Title: Caenorhabditis elegans skat-1 (Probable amino acid transporter skat-1)

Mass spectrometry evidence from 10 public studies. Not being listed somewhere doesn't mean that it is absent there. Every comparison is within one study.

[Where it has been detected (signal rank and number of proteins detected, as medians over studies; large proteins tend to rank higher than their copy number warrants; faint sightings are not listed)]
whole organism  #2200 of 5300 (1 study)
L4 larva  #2600 of 6000 (1 study)
whole body  #2700 of 5300 (4 studies, 2600 to 3100)
young adult  #2800 of 5200 (2 studies, 2600 to 2900)
whole animal  #3200 of 5500 (2 studies, 2700 to 3700)

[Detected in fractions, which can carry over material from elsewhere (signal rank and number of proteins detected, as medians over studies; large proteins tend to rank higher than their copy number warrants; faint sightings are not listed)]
L4 larva, mitochondria  #840 of 5900 (1 study)

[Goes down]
insoluble protein aggregates from Caenorhabditis elegans; day 6 vs day 0, wild type: 1.5× (n=3)